== Proteins co-purifying with MKIP1-YFP from Arabidopsis thaliana rosettes, compared with untransformed Col-0 ==

MATURASE K INTERACTING PROTEIN1 (MKIP1) is a plastid-localized member of the starch-branching enzyme family that has lost branching activity. Here, soluble rosette extracts from Arabidopsis plants expressing MKIP1 fused to YFP were passed over anti-YFP beads, and the bound proteins were compared with those from untransformed wild-type Col-0 plants treated the same way. Maturase K (MatK) is a chloroplast-encoded splicing factor needed to remove group IIA introns from chloroplast transcripts.

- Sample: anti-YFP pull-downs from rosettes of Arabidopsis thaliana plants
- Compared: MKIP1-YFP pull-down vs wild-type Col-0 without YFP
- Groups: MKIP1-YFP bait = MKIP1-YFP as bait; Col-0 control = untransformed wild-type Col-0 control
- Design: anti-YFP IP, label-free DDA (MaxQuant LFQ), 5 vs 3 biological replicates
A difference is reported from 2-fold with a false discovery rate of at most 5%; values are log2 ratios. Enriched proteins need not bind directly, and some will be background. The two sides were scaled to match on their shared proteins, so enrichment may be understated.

Of 686 proteins compared, 2 were enriched.

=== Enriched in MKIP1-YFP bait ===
- SBE3 (1,4-alpha-glucan-branching enzyme 3, chloroplastic/amyloplastic) | +5.5, 5/5 agree, q=9e-06
- matK (Maturase K) | +2.1, 5/5 agree, q=0.003

The most strongly enriched protein is the bait itself, listed under its branching-enzyme family annotation. Maturase K, the chloroplast-encoded intron splicing factor, is also enriched clearly above the wild-type background, consistent with an MKIP1–MatK interaction.